Defensin alpha 4 (DEFA4), Homo sapiens

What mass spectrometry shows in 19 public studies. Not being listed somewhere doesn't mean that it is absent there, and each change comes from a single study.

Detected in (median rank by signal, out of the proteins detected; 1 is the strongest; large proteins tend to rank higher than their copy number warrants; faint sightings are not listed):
blood neutrophils  rank 200 of 4000 (7 studies, 49 to 660)
intervertebral disc  rank 310 of 1400 (1 study)
intervertebral disc (Homo sapiens with Mycobacterium tuberculosis)  rank 330 of 1400 (1 study)
feces (microbial community with Homo sapiens)  rank 440 of 1600 (1 study)
blood  rank 1400 of 3400 (1 study)
ML-2 cells  rank 2400 of 5800 (1 study)
lung  rank 2500 of 6100 (2 studies, 570 to 4400)
thoracic aorta  rank 3900 of 6800 (1 study)
peripheral blood AML blasts  rank 3700 of 5500 (1 study)
pelvis bone marrow  rank 3800 of 5500 (1 study)

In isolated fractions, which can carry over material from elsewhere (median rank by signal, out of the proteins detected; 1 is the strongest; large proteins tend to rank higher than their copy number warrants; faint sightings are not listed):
lung, insoluble fraction  rank 170 of 1400 (1 study)

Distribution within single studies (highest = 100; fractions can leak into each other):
ML-2 cells 100, PL-21 cells 17

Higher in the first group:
periprosthetic joint infection vs non-infectious arthroplasty failure [sonicate fluid from arthroplasty components removed at revision surgery from people]: 8.8× (n=24)

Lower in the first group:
day 3 vs day 0 of neuronal induction, 2D culture [human ReNcell neural stem cells differentiated into neurons]: 1.7× (n=2)
day 8 vs day 0 of neuronal induction, 2D culture [human ReNcell neural stem cells differentiated into neurons]: 1.6× (n=2)